Staphylococcus aureus SAOUHSC_00113 Aldehyde-alcohol dehydrogenase

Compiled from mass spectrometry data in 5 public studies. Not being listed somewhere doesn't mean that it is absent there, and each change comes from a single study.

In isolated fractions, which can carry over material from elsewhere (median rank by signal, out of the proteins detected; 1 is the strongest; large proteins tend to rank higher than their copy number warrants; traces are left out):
* cultured cells, culture medium | #170 of 620 (1 study)

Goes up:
* sorafenib-resistant isolate (3rd) vs wild type, in Staphylococcus aureus NCTC 8325 cells grown in B medium: 3.7× (n=4)
* A549 cell infection environment vs TSB medium, in ciprofloxacin-resistant Staphylococcus aureus (strain NCTC 8325 background): 6.3× (n=3)
* A549 cell infection environment vs TSB medium, in ciprofloxacin-sensitive Staphylococcus aureus (strain NCTC 8325 background): 14× (n=3)
* monensin-resistant mutant 2 vs susceptible parent strain, in Staphylococcus aureus USA300 JE2 strains grown in Mueller-Hinton broth: 1.4× (n=2)
* monensin-resistant mutant 3 vs susceptible parent strain, in Staphylococcus aureus USA300 JE2 strains grown in Mueller-Hinton broth: 2.9× (n=2)
* monensin-resistant mutant 4 vs susceptible parent strain, in Staphylococcus aureus USA300 JE2 strains grown in Mueller-Hinton broth: 9.7× (n=2)

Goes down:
* 0.39 µM I16 vs DMSO, exponential phase, in Staphylococcus aureus NCTC 8325 cultures in exponential growth phase: 1.6× (n=3)
* 3.13 µM I16 vs DMSO, exponential phase, in Staphylococcus aureus NCTC 8325 cultures in exponential growth phase: 2.7× (n=3)
* 0.39 µM I16 vs DMSO, stationary phase, in Staphylococcus aureus NCTC 8325 cultures in stationary growth phase: 2.1× (n=3)
* 3.13 µM I16 vs DMSO, stationary phase, in Staphylococcus aureus NCTC 8325 cultures in stationary growth phase: 11× (n=3)

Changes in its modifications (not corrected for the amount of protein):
* S338 phosphorylation (Q2G1K9): acidic pH 5.5 vs pH 7.4, wild type, in Staphylococcus aureus NCTC 8325 cells: 4.6× lower (n=4)